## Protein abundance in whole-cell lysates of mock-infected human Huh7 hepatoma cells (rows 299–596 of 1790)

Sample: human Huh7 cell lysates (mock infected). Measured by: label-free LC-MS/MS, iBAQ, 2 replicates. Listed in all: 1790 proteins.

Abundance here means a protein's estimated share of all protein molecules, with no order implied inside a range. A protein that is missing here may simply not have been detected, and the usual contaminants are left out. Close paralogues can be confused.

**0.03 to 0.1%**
symbol	name
ACADVL/COMP	Very long-chain specific acyl-CoA dehydrogenase, mitochondrial
AGRN/PLOD2	Agrin
AHNAK	Neuroblast differentiation-associated protein AHNAK
AK2/GALC	Adenylate kinase 2, mitochondrial
ALDOC	Fructose-bisphosphate aldolase C
ANXA3	Annexin A3
ANXA5	Annexin A5
APEX1	DNA repair nuclease/redox regulator APEX1
APOD/ALDH2	Apolipoprotein D
ARRB1	Beta-arrestin-1
ASPH	Aspartyl/asparaginyl beta-hydroxylase
ATIC	Bifunctional purine biosynthesis protein ATIC
ATP1B1	Sodium/potassium-transporting ATPase subunit beta-1
ATP2A2	Sarcoplasmic/endoplasmic reticulum calcium ATPase 2
BANF1	Barrier-to-autointegration factor
BLVRB/PRDX5	Flavin reductase (NADPH)
BSG	Basigin
CALD1	Caldesmon
CAP1	Adenylyl cyclase-associated protein 1
CAPZA1	F-actin-capping protein subunit alpha-1
CBX1	Chromobox protein homolog 1
CCT3	T-complex protein 1 subunit gamma
CCT8	T-complex protein 1 subunit theta
CDC42	Cell division control protein 42 homolog
CLCN1	Chloride channel protein 1
CLTA	Clathrin light chain A
CLTC	Clathrin heavy chain 1
CMPK1	UMP-CMP kinase
CNN2	Calponin-2
CNN3	Calponin-3
CORO1B	Coronin-1B
CORO1C	Coronin-1C
CRYAB	Alpha-crystallin B chain
CYB5B	Cytochrome b5 type B
CYB5R3/GSR	NADH-cytochrome b5 reductase 3
DDX21	Nucleolar RNA helicase 2
DDX3X/DDX3Y	ATP-dependent RNA helicase DDX3X
DDX5	Probable ATP-dependent RNA helicase DDX5
DHX15	ATP-dependent RNA helicase DHX15
DHX9	ATP-dependent RNA helicase A
DNAJA1	DnaJ homolog subfamily A member 1
DPP3	Dipeptidyl peptidase 3
DPYSL2	Dihydropyrimidinase-related protein 2
EIF3I	Eukaryotic translation initiation factor 3 subunit I
ESYT1	Extended synaptotagmin-1
EWSR1	RNA-binding protein EWS
FAF2	FAS-associated factor 2
FBXO2	F-box only protein 2
FDFT1	Squalene synthase
FKBP11	Peptidyl-prolyl cis-trans isomerase FKBP11
FLI1	Friend leukemia integration 1 transcription factor
FLNB	Filamin-B
FTL	Ferritin light chain
GCHFR/PRDX3	GTP cyclohydrolase 1 feedback regulatory protein
GDI2	Rab GDP dissociation inhibitor beta
GGA1/STOML2	ADP-ribosylation factor-binding protein GGA1
GNAI3	Guanine nucleotide-binding protein G(i) subunit alpha-3
GNAT1	Guanine nucleotide-binding protein G(t) subunit alpha-1
GNB2	Guanine nucleotide-binding protein G(I)/G(S)/G(T) subunit beta-2
GPI	Glucose-6-phosphate isomerase
GSTO1	Glutathione S-transferase omega-1
H2AX/H2AC1/H2AC21	Histone H2AX
HACD3	Very-long-chain (3R)-3-hydroxyacyl-CoA dehydratase 3
HDGF	Hepatoma-derived growth factor
HNRNPF	Heterogeneous nuclear ribonucleoprotein F
HNRNPH3	Heterogeneous nuclear ribonucleoprotein H3
HSP90AB2P	Putative heat shock protein HSP 90-beta 2
HSPA4	Heat shock 70 kDa protein 4
HSPA6/HSPA7	Heat shock 70 kDa protein 6
HSPH1	Heat shock protein 105 kDa
HYOU1	Hypoxia up-regulated protein 1
ILF2	Interleukin enhancer-binding factor 2
ILF3	Interleukin enhancer-binding factor 3
IMPDH2	Inosine-5'-monophosphate dehydrogenase 2
ITGA6/SFPQ	Integrin alpha-6
KARS1	Lysine--tRNA ligase
LAP3	Cytosol aminopeptidase
LIN28B	Protein lin-28 homolog B
LMAN2	Vesicular integral-membrane protein VIP36
LMNA	Prelamin-A/C
LMNB1	Lamin-B1
LRPAP1	Alpha-2-macroglobulin receptor-associated protein
MACROH2A1	Core histone macro-H2A.1
MAPRE1	Microtubule-associated protein RP/EB family member 1
MARCKS	Myristoylated alanine-rich C-kinase substrate
MIX23	Protein MIX23
MT-CO2	Cytochrome c oxidase subunit 2
MT1G	Metallothionein-1G
MTCH2	Mitochondrial carrier homolog 2
MTNR1A	Melatonin receptor type 1A
NDRG1	Protein NDRG1
NME1	Nucleoside diphosphate kinase A
PA2G4	Proliferation-associated protein 2G4
PCNA	Proliferating cell nuclear antigen
PDLIM1	PDZ and LIM domain protein 1
PGRMC1	Membrane-associated progesterone receptor component 1
PPA1	Inorganic pyrophosphatase
PPP2R1A	Serine/threonine-protein phosphatase 2A 65 kDa regulatory subunit A alpha isoform
PRDX2	Peroxiredoxin-2
PRDX6	Peroxiredoxin-6
PSMA4	Proteasome subunit alpha type-4
PSMA6	Proteasome subunit alpha type-6
PSMA7/PSMA8	Proteasome subunit alpha type-7
PSMB4	Proteasome subunit beta type-4
PSMC4	26S proteasome regulatory subunit 6B
PSMC6	26S proteasome regulatory subunit 10B
PTBP1	Polypyrimidine tract-binding protein 1
PUF60	Poly(U)-binding-splicing factor PUF60
RAB2A	Ras-related protein Rab-2A
RAB5C	Ras-related protein Rab-5C
RBBP4	Histone-binding protein RBBP4
RBBP7	Histone-binding protein RBBP7
RBM14	RNA-binding protein 14
RBM8A	RNA-binding protein 8A
RCC1	Regulator of chromosome condensation
RCN2	Reticulocalbin-2
RPL28	Large ribosomal subunit protein eL28
RPL36AL	Ribosomal protein eL42-like
RRBP1	Ribosome-binding protein 1
RTN3	Reticulon-3
SARNP	SAP domain-containing ribonucleoprotein
SEC13	Protein SEC13 homolog
SEC22B	Vesicle-trafficking protein SEC22b
SF3B3	Splicing factor 3B subunit 3
SH3BGRL3	SH3 domain-binding glutamic acid-rich-like protein 3
SKP1	S-phase kinase-associated protein 1
SLC25A5	ADP/ATP translocase 2
SLC3A2	Amino acid transporter heavy chain SLC3A2
SLIRP/CHST5	SRA stem-loop-interacting RNA-binding protein, mitochondrial
SND1	Staphylococcal nuclease domain-containing protein 1
SNRPA	U1 small nuclear ribonucleoprotein A
SNRPB/SNRPN	Small nuclear ribonucleoprotein-associated proteins B and B'
SNRPC	U1 small nuclear ribonucleoprotein C
SNRPE	Small nuclear ribonucleoprotein E
SNU13	NHP2-like protein 1
SOD1	Superoxide dismutase [Cu-Zn]
SQSTM1	Sequestosome-1
SRP14	Signal recognition particle 14 kDa protein
SRP9	Signal recognition particle 9 kDa protein
SRSF10	Serine/arginine-rich splicing factor 10
SRSF6	Serine/arginine-rich splicing factor 6
ST13/ST13P4/ST13P5	Hsc70-interacting protein
STIP1	Stress-induced-phosphoprotein 1
SUB1	Activated RNA polymerase II transcriptional coactivator p15
SUMO1	Small ubiquitin-related modifier 1
SURF4	Surfeit locus protein 4
TALDO1	Transaldolase
TBCA	Tubulin-specific chaperone A
TFF3/KHDRBS1	Trefoil factor 3
TFRC	Transferrin receptor protein 1
TMED9	Transmembrane emp24 domain-containing protein 9
TMEM109	Voltage-gated monoatomic cation channel TMEM109
TMX2	Thioredoxin-related transmembrane protein 2
TOMM22	Mitochondrial import receptor subunit TOM22 homolog
TPT1	Translationally-controlled tumor protein
TRIM28	Transcription intermediary factor 1-beta
TXNDC17	Thioredoxin domain-containing protein 17
U2AF2	Splicing factor U2AF 65 kDa subunit
UBQLN1	Ubiquilin-1
VAMP3/VAMP2	Vesicle-associated membrane protein 3
VAPA	Vesicle-associated membrane protein-associated protein A
XRCC6	X-ray repair cross-complementing protein 6
ZC3HAV1L	Zinc finger CCCH-type antiviral protein 1-like

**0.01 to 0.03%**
gene	description
ABCD3	ATP-binding cassette sub-family D member 3
ACSL3	Fatty acid CoA ligase Acsl3
ADRM1	Proteasomal ubiquitin receptor ADRM1
ANXA4	Annexin A4
ATAD3A	ATPase family AAA domain-containing protein 3A
ATP5MJ	ATP synthase F(0) complex subunit j, mitochondrial
ATP5MK	ATP synthase F(0) complex subunit k, mitochondrial
B4DLN1	Mitochondrial dicarboxylate carrier
BOP1	Ribosome biogenesis protein BOP1
CACYBP	Calcyclin-binding protein
CAPRIN1	Caprin-1
CBX5	Chromobox protein homolog 5
CDC37	Hsp90 co-chaperone Cdc37
CDV3	Protein CDV3 homolog
CENPV	Centromere protein V
CLU	Clusterin
COPE	Coatomer subunit epsilon
COPZ1	Coatomer subunit zeta-1
CPNE3	Copine-3
CSNK2A1/CSNK2A3	Casein kinase II subunit alpha
CSRP1	Cysteine and glycine-rich protein 1
CTBS	Di-N-acetylchitobiase
CTNNA1	Catenin alpha-1
CTSC	Dipeptidyl peptidase 1
CUTA	Protein CutA
CYB5A	Cytochrome b5
DAD1	Dolichyl-diphosphooligosaccharide--protein glycosyltransferase subunit DAD1
DAZAP1	DAZ-associated protein 1
DDX17	Probable ATP-dependent RNA helicase DDX17
DIABLO/GDF3	Diablo IAP-binding mitochondrial protein
DPY30	Protein dpy-30 homolog
EIF1B	Eukaryotic translation initiation factor 1b
EIF2S1	Eukaryotic translation initiation factor 2 subunit 1
EIF2S3/EIF2S3B	Eukaryotic translation initiation factor 2 subunit 3
EIF3B	Eukaryotic translation initiation factor 3 subunit B
EIF3D	Eukaryotic translation initiation factor 3 subunit D
EZR	Ezrin
FIS1	Mitochondrial fission 1 protein
FTH1	Ferritin heavy chain
FUBP1	Far upstream element-binding protein 1
G3BP1	Ras GTPase-activating protein-binding protein 1
GAMT	Guanidinoacetate N-methyltransferase
GFPT1	Glutamine--fructose-6-phosphate aminotransferase [isomerizing] 1
GNG10/IDH3A	Guanine nucleotide-binding protein G(I)/G(S)/G(O) subunit gamma-10
GORASP2	Golgi reassembly-stacking protein 2
GRHPR	Glyoxylate reductase/hydroxypyruvate reductase
H1-0	Histone H1.0
HADHB/MFAP4	Trifunctional enzyme subunit beta, mitochondrial
HBQ1/ACAA1	Hemoglobin subunit theta-1
HMGA1	High mobility group protein HMG-I/HMG-Y
HNRNPR	Heterogeneous nuclear ribonucleoprotein R
HNRNPUL1	Heterogeneous nuclear ribonucleoprotein U-like protein 1
HSD17B11	Estradiol 17-beta-dehydrogenase 11
HSD17B4	Peroxisomal multifunctional enzyme type 2
IDH1	Isocitrate dehydrogenase [NADP] cytoplasmic
ITGB1	Integrin beta-1
KHSRP	Far upstream element-binding protein 2
KRT19	Keratin, type I cytoskeletal 19
LSM3	U6 snRNA-associated Sm-like protein LSm3
MANF	Mesencephalic astrocyte-derived neurotrophic factor
MSMO1	Methylsterol monooxygenase 1
MTTP	Microsomal triglyceride transfer protein large subunit
MYO1B	Unconventional myosin-Ib
NASP	Nuclear autoantigenic sperm protein
NHERF1	Na(+)/H(+) exchange regulatory cofactor NHE-RF1
NOP56	Nucleolar protein 56
NQO1	NAD(P)H dehydrogenase [quinone] 1
NSFL1C	NSFL1 cofactor p47
NUDC	Nuclear migration protein nudC
P4HA1	Prolyl 4-hydroxylase subunit alpha-1
PARP1	Poly [ADP-ribose] polymerase 1
PAWR	PRKC apoptosis WT1 regulator protein
PDCD6IP	Programmed cell death 6-interacting protein
PDLIM5	PDZ and LIM domain protein 5
PFN2	Profilin-2
PGLS	6-phosphogluconolactonase
PHPT1	14 kDa phosphohistidine phosphatase
PLEC	Plectin
PLIN2	Perilipin-2
PON2	Serum paraoxonase/arylesterase 2
PPT1	Palmitoyl-protein thioesterase 1
PQBP1	Polyglutamine-binding protein 1
PRKDC	DNA-dependent protein kinase catalytic subunit
PRMT1	Protein arginine N-methyltransferase 1
PSMA1	Proteasome subunit alpha type-1
PSMA2	Proteasome subunit alpha type-2
PSMA5	Proteasome subunit alpha type-5
PSMB3	Proteasome subunit beta type-3
PSMB6	Proteasome subunit beta type-6
PSMB7	Proteasome subunit beta type-7
PSMD2	26S proteasome non-ATPase regulatory subunit 2
RAD23B	UV excision repair protein RAD23 homolog B
RALY	RNA-binding protein Raly
RANBP3	Ran-binding protein 3
RANGAP1	Ran GTPase-activating protein 1
RFC3	Replication factor C subunit 3
RGR/BPY2	RPE-retinal G protein-coupled receptor
RHOA	Transforming protein RhoA
RPA3	Replication protein A 14 kDa subunit
RPS6KA3	Ribosomal protein S6 kinase alpha-3
RSL1D1	Ribosomal L1 domain-containing protein 1
RUVBL1	RuvB-like 1
SCFD1	Sec1 family domain-containing protein 1
SCP2	Sterol carrier protein 2
SEC61A1	Protein transport protein Sec61 subunit alpha isoform 1
SEPHS1/NT5C2	Selenide, water dikinase 1
SEPTIN2	Septin-2
SF1	Splicing factor 1
SF3B1	Splicing factor 3B subunit 1
SNRPA1	U2 small nuclear ribonucleoprotein A'
SNRPG/SNRPGP15	Small nuclear ribonucleoprotein G
SOD2/PRNP	Superoxide dismutase [Mn], mitochondrial
SPATS2L	SPATS2-like protein
SRM	Spermidine synthase
SRPRB	Signal recognition particle receptor subunit beta
SRSF9	Serine/arginine-rich splicing factor 9
SSB	Lupus La protein
SSR1	Translocon-associated protein subunit alpha
STMN1	Stathmin
STX7	Syntaxin-7
TLN1	Talin-1
TMCO1	Calcium load-activated calcium channel
TMOD3	Tropomodulin-3
TOMM40	Mitochondrial import receptor subunit TOM40 homolog
TPD52	Tumor protein D52
TPD52L2	Tumor protein D54
TRA2A	Transformer-2 protein homolog alpha
TUBB3	Tubulin beta-3 chain
TXNL1	Thioredoxin-like protein 1
UBA1	Ubiquitin-like modifier-activating enzyme 1
UQCRB	Cytochrome b-c1 complex subunit 7
USP14	Ubiquitin carboxyl-terminal hydrolase 14
VAT1	Synaptic vesicle membrane protein VAT-1 homolog
YWHAH	14-3-3 protein eta
ZYX	Zyxin